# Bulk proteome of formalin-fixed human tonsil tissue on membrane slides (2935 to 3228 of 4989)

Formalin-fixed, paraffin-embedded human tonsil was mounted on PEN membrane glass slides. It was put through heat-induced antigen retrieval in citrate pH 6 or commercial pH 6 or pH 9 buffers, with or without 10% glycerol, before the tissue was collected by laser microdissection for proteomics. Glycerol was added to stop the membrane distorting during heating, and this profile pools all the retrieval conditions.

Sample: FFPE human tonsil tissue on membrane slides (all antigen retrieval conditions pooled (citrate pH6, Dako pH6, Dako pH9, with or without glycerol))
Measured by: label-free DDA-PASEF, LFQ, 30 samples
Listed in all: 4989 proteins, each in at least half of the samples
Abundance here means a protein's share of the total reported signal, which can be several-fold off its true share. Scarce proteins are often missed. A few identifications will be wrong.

| Gene name | Protein | Share (ppm) | Seen in |
| --- | --- | --- | --- |
| GABPB1 | GA-binding protein subunit beta-1 | 48 | 29/30 |
| STAT5B | Signal transducer and activator of transcription 5B | 48 | 30/30 |
| WDR91 | WD repeat-containing protein 91 | 48 | 30/30 |
| RASGRP2 | RAS guanyl-releasing protein 2 | 48 | 30/30 |
| RCL1 | RNA 3'-terminal phosphate cyclase-like protein | 48 | 28/30 |
| ADO | 2-aminoethanethiol dioxygenase | 48 | 30/30 |
| PHIP | PH-interacting protein | 48 | 30/30 |
| PLOD3 | Multifunctional procollagen lysine hydroxylase and glycosyltransferase LH3 | 48 | 30/30 |
| ACSF2 | Medium-chain acyl-CoA ligase ACSF2, mitochondrial | 48 | 30/30 |
| CD247 | T-cell surface glycoprotein CD3 zeta chain | 48 | 30/30 |
| RASSF2 | Ras association domain-containing protein 2 | 48 | 30/30 |
| THOP1 | Thimet oligopeptidase | 48 | 30/30 |
| SNAPIN | SNARE-associated protein Snapin | 48 | 30/30 |
| MAP7D1 | MAP7 domain-containing protein 1 | 48 | 30/30 |
| VPS18 | Vacuolar protein sorting-associated protein 18 homolog | 48 | 30/30 |
| CUL4A | Cullin-4A | 48 | 30/30 |
| RFX5 | DNA-binding protein RFX5 | 48 | 30/30 |
| PDK3 | [Pyruvate dehydrogenase (acetyl-transferring)] kinase isozyme 3, mitochondrial | 48 | 30/30 |
| PGP | Glycerol-3-phosphate phosphatase | 48 | 30/30 |
| AOC3 | Amine oxidase [copper-containing] 3 | 48 | 30/30 |
| BOP1 | Ribosome biogenesis protein BOP1 | 48 | 30/30 |
| SDC4 | Syndecan-4 | 48 | 30/30 |
| HMCES | Abasic site processing protein HMCES | 48 | 30/30 |
| SRPRA | Signal recognition particle receptor subunit alpha | 48 | 30/30 |
| MRPL9 | Large ribosomal subunit protein bL9m | 48 | 30/30 |
| ZPR1 | Zinc finger protein ZPR1 | 48 | 30/30 |
| PACSIN1 | Protein kinase C and casein kinase substrate in neurons protein 1 | 48 | 30/30 |
| PDCL3 | Phosducin-like protein 3 | 48 | 30/30 |
| RPAP3 | RNA polymerase II-associated protein 3 | 48 | 30/30 |
| SEMA4D | Semaphorin-4D | 48 | 30/30 |
| LACTB | Serine beta-lactamase-like protein LACTB, mitochondrial | 48 | 30/30 |
| MTX1 | Metaxin-1 | 48 | 30/30 |
| C11orf68 | UPF0696 protein C11orf68 | 48 | 29/30 |
| NUB1 | NEDD8 ultimate buster 1 | 48 | 30/30 |
| LRRC41 | Leucine-rich repeat-containing protein 41 | 48 | 30/30 |
| CPSF4 | Cleavage and polyadenylation specificity factor subunit 4 | 48 | 30/30 |
| RRM2B | Ribonucleoside-diphosphate reductase subunit M2 B | 47 | 30/30 |
| EPB41L1 | Band 4.1-like protein 1 | 47 | 30/30 |
| SP140 | Nuclear body protein SP140 | 47 | 30/30 |
| RBM26 | RNA-binding protein 26 | 47 | 30/30 |
| JAK1 | Tyrosine-protein kinase JAK1 | 47 | 30/30 |
| UBFD1 | Ubiquitin domain-containing protein UBFD1 | 47 | 29/30 |
| HSPBP1 | Hsp70-binding protein 1 | 47 | 30/30 |
| PDP1 | [Pyruvate dehydrogenase [acetyl-transferring]]-phosphatase 1, mitochondrial | 47 | 30/30 |
| TBC1D5 | TBC1 domain family member 5 | 47 | 30/30 |
| RPP38 | Ribonuclease P protein subunit p38 | 47 | 30/30 |
| PRKAB1 | 5'-AMP-activated protein kinase subunit beta-1 | 47 | 30/30 |
| CCDC6 | Coiled-coil domain-containing protein 6 | 47 | 30/30 |
| ACAD9 | Complex I assembly factor ACAD9, mitochondrial | 47 | 30/30 |
| SP110 | Sp110 nuclear body protein | 47 | 30/30 |
| VPS11 | Vacuolar protein sorting-associated protein 11 homolog | 47 | 30/30 |
| PCIF1 | mRNA (2'-O-methyladenosine-N(6)-)-methyltransferase | 47 | 30/30 |
| SERPINB13 | Serpin B13 | 47 | 30/30 |
| AZGP1 | Zinc-alpha-2-glycoprotein | 47 | 30/30 |
| RAB3GAP1 | Rab3 GTPase-activating protein catalytic subunit | 47 | 30/30 |
| CDK9 | Cyclin-dependent kinase 9 | 47 | 30/30 |
| UBR7 | Putative E3 ubiquitin-protein ligase UBR7 | 47 | 30/30 |
| DTYMK | Thymidylate kinase | 47 | 30/30 |
| LZIC | Protein LZIC | 47 | 30/30 |
| PPME1 | Protein phosphatase methylesterase 1 | 47 | 30/30 |
| RABEP1 | Rab GTPase-binding effector protein 1 | 47 | 30/30 |
| PIK3CD | Phosphatidylinositol 4,5-bisphosphate 3-kinase catalytic subunit delta isoform | 47 | 30/30 |
| NOP53 | Ribosome biogenesis protein NOP53 | 47 | 29/30 |
| RAB3GAP2 | Rab3 GTPase-activating protein non-catalytic subunit | 47 | 30/30 |
| RHOT2 | Mitochondrial Rho GTPase 2 | 47 | 30/30 |
| FLAD1 | FAD synthase | 47 | 30/30 |
| HECTD3 | E3 ubiquitin-protein ligase HECTD3 | 47 | 30/30 |
| TRIM47 | E3 ubiquitin-protein ligase TRIM47 | 47 | 30/30 |
| IBA57 | Iron-sulfur cluster assembly factor IBA57, mitochondrial | 47 | 30/30 |
| EEF1E1 | Eukaryotic translation elongation factor 1 epsilon-1 | 47 | 30/30 |
| ACP2 | Lysosomal acid phosphatase | 46 | 30/30 |
| ELANE | Neutrophil elastase | 46 | 27/30 |
| SP1 | Transcription factor Sp1 | 46 | 29/30 |
| LXN | Latexin | 46 | 30/30 |
| TRIP10 | Cdc42-interacting protein 4 | 46 | 30/30 |
| KCTD18 | BTB/POZ domain-containing protein KCTD18 | 46 | 30/30 |
| ATP6V0A1 | V-type proton ATPase 116 kDa subunit a 1 | 46 | 30/30 |
| PNKP | Bifunctional polynucleotide phosphatase/kinase | 46 | 30/30 |
| MPRIP | Myosin phosphatase Rho-interacting protein | 46 | 30/30 |
| VPS50 | Syndetin | 46 | 27/30 |
| EXOSC10 | Exosome complex component 10 | 46 | 30/30 |
| SBF1 | Myotubularin-related protein 5 | 46 | 30/30 |
| TM9SF3 | Transmembrane 9 superfamily member 3 | 46 | 30/30 |
| CD99 | CD99 antigen | 46 | 30/30 |
| LSAMP | Limbic system-associated membrane protein | 46 | 30/30 |
| PFKM | ATP-dependent 6-phosphofructokinase, muscle type | 46 | 30/30 |
| SULT1A1/SULT1A2 | Sulfotransferase 1A1 | 46 | 29/30 |
| STUB1 | E3 ubiquitin-protein ligase CHIP | 46 | 30/30 |
| IGFBP7 | Insulin-like growth factor-binding protein 7 | 46 | 30/30 |
| NRF1 | Nuclear respiratory factor 1 | 46 | 30/30 |
| ENPP2 | Autotaxin | 46 | 30/30 |
| CPOX | Oxygen-dependent coproporphyrinogen-III oxidase, mitochondrial | 46 | 30/30 |
| NRP1 | Neuropilin-1 | 46 | 27/30 |
| STX6 | Syntaxin-6 | 46 | 30/30 |
| COX17 | Cytochrome c oxidase copper chaperone | 46 | 30/30 |
| NADK | NAD kinase | 46 | 27/30 |
| ZC3H14 | Zinc finger CCCH domain-containing protein 14 | 46 | 30/30 |
| DNAJA3 | DnaJ homolog subfamily A member 3, mitochondrial | 46 | 30/30 |
| EFL1 | Elongation factor-like GTPase 1 | 46 | 30/30 |
| CRTC2 | CREB-regulated transcription coactivator 2 | 46 | 30/30 |
| CLEC3B | Tetranectin | 46 | 30/30 |
| GUK1 | Guanylate kinase | 46 | 30/30 |
| RAB24 | Ras-related protein Rab-24 | 46 | 30/30 |
| CPSF2 | Cleavage and polyadenylation specificity factor subunit 2 | 46 | 30/30 |
| RNF113A | E3 ubiquitin-protein ligase RNF113A | 46 | 30/30 |
| MRPL48 | Large ribosomal subunit protein mL48 | 46 | 28/30 |
| SNTB2 | Beta-2-syntrophin | 46 | 30/30 |
| TRIP4 | Activating signal cointegrator 1 | 45 | 30/30 |
| GRAP2 | GRB2-related adapter protein 2 | 45 | 30/30 |
| FERMT2 | Fermitin family homolog 2 | 45 | 30/30 |
| ACAD8 | Isobutyryl-CoA dehydrogenase, mitochondrial | 45 | 30/30 |
| ALG5 | Dolichyl-phosphate beta-glucosyltransferase | 45 | 30/30 |
| PRRC1 | Protein PRRC1 | 45 | 28/30 |
| CTDP1 | RNA polymerase II subunit A C-terminal domain phosphatase | 45 | 30/30 |
| GTF2F2 | General transcription factor IIF subunit 2 | 45 | 30/30 |
| ZC3HC1 | Zinc finger C3HC-type protein 1 | 45 | 30/30 |
| PABPC4 | Polyadenylate-binding protein 4 | 45 | 30/30 |
| CCL21 | C-C motif chemokine 21 | 45 | 30/30 |
| TBL3 | Transducin beta-like protein 3 | 45 | 30/30 |
| VAMP7 | Vesicle-associated membrane protein 7 | 45 | 30/30 |
| RUNX3 | Runt-related transcription factor 3 | 45 | 30/30 |
| C7 | Complement component C7 | 45 | 30/30 |
| PLEKHO1 | Pleckstrin homology domain-containing family O member 1 | 45 | 30/30 |
| SSU72 | RNA polymerase II subunit A C-terminal domain phosphatase SSU72 | 45 | 30/30 |
| GRAMD4 | GRAM domain-containing protein 4 | 45 | 30/30 |
| MOXD1 | DBH-like monooxygenase protein 1 | 45 | 30/30 |
| PFDN1 | Prefoldin subunit 1 | 45 | 30/30 |
| ABRAXAS2 | BRISC complex subunit Abraxas 2 | 45 | 30/30 |
| TMED4 | Transmembrane emp24 domain-containing protein 4 | 45 | 30/30 |
| RPS6KA4 | Ribosomal protein S6 kinase alpha-4 | 45 | 30/30 |
| PPP6R2 | Serine/threonine-protein phosphatase 6 regulatory subunit 2 | 45 | 30/30 |
| PDHX | Pyruvate dehydrogenase protein X component, mitochondrial | 45 | 30/30 |
| TCIRG1 | V-type proton ATPase 116 kDa subunit a 3 | 45 | 30/30 |
| VPS26B | Vacuolar protein sorting-associated protein 26B | 45 | 30/30 |
| SERPINF1 | Pigment epithelium-derived factor | 45 | 30/30 |
| BRD3 | Bromodomain-containing protein 3 | 45 | 30/30 |
| ANK1 | Ankyrin-1 | 45 | 30/30 |
| STAMBPL1 | AMSH-like protease | 45 | 19/30 |
| MYO1D | Unconventional myosin-Id | 44 | 30/30 |
| ILVBL | 2-hydroxyacyl-CoA lyase 2 | 44 | 30/30 |
| URM1 | Ubiquitin-related modifier 1 | 44 | 30/30 |
| PPIG | Peptidyl-prolyl cis-trans isomerase G | 44 | 30/30 |
| NUDT9 | ADP-ribose pyrophosphatase, mitochondrial | 44 | 30/30 |
| GALE | UDP-glucose 4-epimerase | 44 | 30/30 |
| VTI1B | Vesicle transport through interaction with t-SNAREs homolog 1B | 44 | 30/30 |
| RGS19 | Regulator of G-protein signaling 19 | 44 | 30/30 |
| VPS37B | Vacuolar protein sorting-associated protein 37B | 44 | 30/30 |
| PMPCB | Mitochondrial-processing peptidase subunit beta | 44 | 30/30 |
| COMMD3 | COMM domain-containing protein 3 | 44 | 30/30 |
| ROCK2 | Rho-associated protein kinase 2 | 44 | 30/30 |
| SMPD4 | Sphingomyelin phosphodiesterase 4 | 44 | 30/30 |
| BMS1 | Ribosome biogenesis protein BMS1 homolog | 44 | 30/30 |
| ENDOD1 | Endonuclease domain-containing 1 protein | 44 | 30/30 |
| THAP11 | THAP domain-containing protein 11 | 44 | 30/30 |
| NUP37 | Nucleoporin Nup37 | 44 | 30/30 |
| PIP4P1 | Type 1 phosphatidylinositol 4,5-bisphosphate 4-phosphatase | 44 | 30/30 |
| STK26 | Serine/threonine-protein kinase 26 | 44 | 30/30 |
| IDI1 | Isopentenyl-diphosphate Delta-isomerase 1 | 44 | 30/30 |
| KRI1 | Protein KRI1 homolog | 44 | 30/30 |
| PSD4 | PH and SEC7 domain-containing protein 4 | 44 | 30/30 |
| ZNF428 | Zinc finger protein 428 | 44 | 30/30 |
| SZRD1 | SUZ RNA-binding domain-containing | 44 | 30/30 |
| CARMIL1 | F-actin-uncapping protein LRRC16A | 44 | 30/30 |
| LTBP2 | Latent-transforming growth factor beta-binding protein 2 | 44 | 30/30 |
| MTX2 | Metaxin-2 | 44 | 30/30 |
| MRPL50 | Large ribosomal subunit protein mL50 | 44 | 29/30 |
| FOXP1 | Forkhead box protein P1 | 44 | 30/30 |
| STRN4 | Striatin-4 | 44 | 30/30 |
| IFI35 | Interferon-induced 35 kDa protein | 44 | 30/30 |
| P4HA1 | Prolyl 4-hydroxylase subunit alpha-1 | 44 | 30/30 |
| FLI1 | Friend leukemia integration 1 transcription factor | 44 | 30/30 |
| RNF40 | E3 ubiquitin-protein ligase BRE1B | 44 | 30/30 |
| SKAP1 | Src kinase-associated phosphoprotein 1 | 44 | 30/30 |
| PRXL2A | Peroxiredoxin-like 2A | 44 | 30/30 |
| EPS8L1 | Epidermal growth factor receptor kinase substrate 8-like protein 1 | 44 | 30/30 |
| S100B | Protein S100-B | 44 | 30/30 |
| STRBP | Spermatid perinuclear RNA-binding protein | 44 | 30/30 |
| HAGH | Hydroxyacylglutathione hydrolase, mitochondrial | 44 | 30/30 |
| METTL26 | Methyltransferase-like 26 | 44 | 30/30 |
| STAG2 | Cohesin subunit SA-2 | 44 | 30/30 |
| CAVIN2 | Caveolae-associated protein 2 | 44 | 30/30 |
| TRPV2 | Transient receptor potential cation channel subfamily V member 2 | 44 | 30/30 |
| RPS29 | Small ribosomal subunit protein uS14 | 44 | 30/30 |
| ZW10 | Centromere/kinetochore protein zw10 homolog | 44 | 30/30 |
| CIAO2A | Cytosolic iron-sulfur assembly component 2A | 44 | 30/30 |
| CKAP5 | Cytoskeleton-associated protein 5 | 44 | 30/30 |
| GDPD3 | Lysophospholipase D GDPD3 | 44 | 30/30 |
| CFAP20 | Cilia- and flagella-associated protein 20 | 44 | 30/30 |
| ATRX | Transcriptional regulator ATRX | 44 | 30/30 |
| SORBS2 | Sorbin and SH3 domain-containing protein 2 | 44 | 30/30 |
| PNKD | Probable thioesterase PNKD | 44 | 30/30 |
| EXOC3 | Exocyst complex component 3 | 44 | 30/30 |
| NXF1 | Nuclear RNA export factor 1 | 44 | 30/30 |
| ATP6V1C1 | V-type proton ATPase subunit C 1 | 44 | 30/30 |
| IRF2BP1 | Interferon regulatory factor 2-binding protein 1 | 43 | 30/30 |
| INTS1 | Integrator complex subunit 1 | 43 | 30/30 |
| MAP2K4 | Dual specificity mitogen-activated protein kinase kinase 4 | 43 | 30/30 |
| ABR | Active breakpoint cluster region-related protein | 43 | 30/30 |
| MAPK9 | Mitogen-activated protein kinase 9 | 43 | 29/30 |
| AGRN | Agrin | 43 | 30/30 |
| DENND1C | DENN domain-containing protein 1C | 43 | 30/30 |
| MAP4K4 | Mitogen-activated protein kinase kinase kinase kinase 4 | 43 | 30/30 |
| LIG3 | DNA ligase 3 | 43 | 30/30 |
| CEP170 | Centrosomal protein of 170 kDa | 43 | 30/30 |
| CIAO1 | Probable cytosolic iron-sulfur protein assembly protein CIAO1 | 43 | 30/30 |
| STAMBP | STAM-binding protein | 43 | 30/30 |
| AKAP8L | A-kinase anchor protein 8-like | 43 | 30/30 |
| IL36A | Interleukin-36 alpha | 43 | 30/30 |
| DHX38 | Pre-mRNA-splicing factor ATP-dependent RNA helicase PRP16 | 43 | 30/30 |
| WNK1 | Serine/threonine-protein kinase WNK1 | 43 | 30/30 |
| ITSN2 | Intersectin-2 | 43 | 30/30 |
| ABI3BP | Target of Nesh-SH3 | 43 | 30/30 |
| EGLN1 | Egl nine homolog 1 | 43 | 30/30 |
| APOL1 | Apolipoprotein L1 | 43 | 30/30 |
| ANKFY1 | Rabankyrin-5 | 43 | 30/30 |
| MRPS34 | Small ribosomal subunit protein mS34 | 43 | 30/30 |
| PDPR | Pyruvate dehydrogenase phosphatase regulatory subunit, mitochondrial | 43 | 30/30 |
| CTPS2 | CTP synthase 2 | 43 | 30/30 |
| CELF1 | CUGBP Elav-like family member 1 | 43 | 30/30 |
| UBE3A | Ubiquitin-protein ligase E3A | 43 | 30/30 |
| CNOT7 | CCR4-NOT transcription complex subunit 7 | 43 | 30/30 |
| ENG | Endoglin | 43 | 30/30 |
| CREBBP | CREB-binding protein | 43 | 30/30 |
| EP400 | E1A-binding protein p400 | 43 | 30/30 |
| LRRC40 | Leucine-rich repeat-containing protein 40 | 43 | 30/30 |
| SCYL2 | SCY1-like protein 2 | 43 | 30/30 |
| PPID | Peptidyl-prolyl cis-trans isomerase D | 43 | 30/30 |
| PIK3R1 | Phosphatidylinositol 3-kinase regulatory subunit alpha | 43 | 30/30 |
| SHMT1 | Serine hydroxymethyltransferase, cytosolic | 43 | 30/30 |
| EEF2K | Eukaryotic elongation factor 2 kinase | 43 | 30/30 |
| SHC1 | SHC-transforming protein 1 | 43 | 30/30 |
| COQ9 | Ubiquinone biosynthesis protein COQ9, mitochondrial | 43 | 30/30 |
| ATG7 | Ubiquitin-like modifier-activating enzyme ATG7 | 43 | 30/30 |
| MAB21L4 | Protein mab-21-like 4 | 43 | 30/30 |
| SPTA1 | Spectrin alpha chain, erythrocytic 1 | 43 | 30/30 |
| POSTN | Periostin | 43 | 30/30 |
| PYCR2 | Pyrroline-5-carboxylate reductase 2 | 43 | 28/30 |
| SYNJ2BP | Synaptojanin-2-binding protein | 43 | 30/30 |
| SENP3 | Sentrin-specific protease 3 | 43 | 30/30 |
| TMEM40 | Transmembrane protein 40 | 42 | 30/30 |
| HTRA2 | Serine protease HTRA2, mitochondrial | 42 | 30/30 |
| ACYP2 | Acylphosphatase-2 | 42 | 28/30 |
| ZNF512 | Zinc finger protein 512 | 42 | 30/30 |
| DRAP1 | Dr1-associated corepressor | 42 | 29/30 |
| EXOSC8 | Exosome complex component RRP43 | 42 | 30/30 |
| GNS | N-acetylglucosamine-6-sulfatase | 42 | 30/30 |
| LTBP4 | Latent-transforming growth factor beta-binding protein 4 | 42 | 30/30 |
| PLVAP | Plasmalemma vesicle-associated protein | 42 | 30/30 |
| SERF2 | Small EDRK-rich factor 2 | 42 | 28/30 |
| PQBP1 | Polyglutamine-binding protein 1 | 42 | 30/30 |
| SLC1A5 | Neutral amino acid transporter B(0) | 42 | 28/30 |
| EED | Polycomb protein EED | 42 | 30/30 |
| TRIM16 | Tripartite motif-containing protein 16 | 42 | 30/30 |
| HERC4 | Probable E3 ubiquitin-protein ligase HERC4 | 42 | 30/30 |
| GOLGA2 | Golgin subfamily A member 2 | 42 | 30/30 |
| NUDT1 | Oxidized purine nucleoside triphosphate hydrolase | 42 | 30/30 |
| TARS2 | Threonine--tRNA ligase, mitochondrial | 42 | 30/30 |
| SYF2 | Pre-mRNA-splicing factor SYF2 | 42 | 30/30 |
| RNPS1 | RNA-binding protein with serine-rich domain 1 | 42 | 30/30 |
| TCEAL3/TCEAL6/TCEAL5 | Transcription elongation factor A protein-like 3 | 42 | 30/30 |
| MRPS18B | Small ribosomal subunit protein mS40 | 42 | 30/30 |
| CTR9 | RNA polymerase-associated protein CTR9 homolog | 42 | 30/30 |
| PIK3C3 | Phosphatidylinositol 3-kinase catalytic subunit type 3 | 42 | 30/30 |
| NUP160 | Nuclear pore complex protein Nup160 | 42 | 30/30 |
| ZCCHC8 | Zinc finger CCHC domain-containing protein 8 | 42 | 30/30 |
| MRPL45 | Large ribosomal subunit protein mL45 | 42 | 29/30 |
| COPS7A | COP9 signalosome complex subunit 7a | 42 | 30/30 |
| EMC3 | ER membrane protein complex subunit 3 | 42 | 30/30 |
| PNO1 | RNA-binding protein PNO1 | 42 | 30/30 |
| TIA1 | Cytotoxic granule associated RNA binding protein TIA1 | 42 | 30/30 |
| CSNK1A1/CSNK1A1L | Casein kinase I isoform alpha | 42 | 30/30 |
| LMCD1 | LIM and cysteine-rich domains protein 1 | 42 | 30/30 |
| PFKFB3 | 6-phosphofructo-2-kinase/fructose-2,6-bisphosphatase 3 | 42 | 30/30 |
| NDUFS6 | NADH dehydrogenase [ubiquinone] iron-sulfur protein 6, mitochondrial | 42 | 30/30 |
| MICALL2 | MICAL-like protein 2 | 42 | 30/30 |
| TRAF2 | TNF receptor-associated factor 2 | 42 | 30/30 |
| AKAP12 | A-kinase anchor protein 12 | 42 | 30/30 |
| ARHGAP15 | Rho GTPase-activating protein 15 | 42 | 30/30 |
| PAG1 | Phosphoprotein associated with glycosphingolipid-enriched microdomains 1 | 42 | 30/30 |
| WDR36 | WD repeat-containing protein 36 | 42 | 30/30 |
| CDK5 | Cyclin-dependent kinase 5 | 42 | 30/30 |
| MAPK13 | Mitogen-activated protein kinase 13 | 42 | 30/30 |
| GFER | FAD-linked sulfhydryl oxidase ALR | 42 | 28/30 |
| TPPP3 | Tubulin polymerization-promoting protein family member 3 | 42 | 30/30 |
| TNPO2 | Transportin-2 | 42 | 30/30 |
| GIGYF2 | GRB10-interacting GYF protein 2 | 41 | 30/30 |
| CCDC88B | Coiled-coil domain-containing protein 88B | 41 | 30/30 |
| EPB42 | Protein 4.2 | 41 | 30/30 |
| MRPS35 | Small ribosomal subunit protein mS35 | 41 | 30/30 |
| SEMA7A | Semaphorin-7A | 41 | 30/30 |
| DPP7 | Dipeptidyl peptidase 2 | 41 | 30/30 |
| GPN1 | GPN-loop GTPase 1 | 41 | 30/30 |
| GON7 | EKC/KEOPS complex subunit GON7 | 41 | 29/30 |
| PTGES2 | Prostaglandin E synthase 2 | 41 | 30/30 |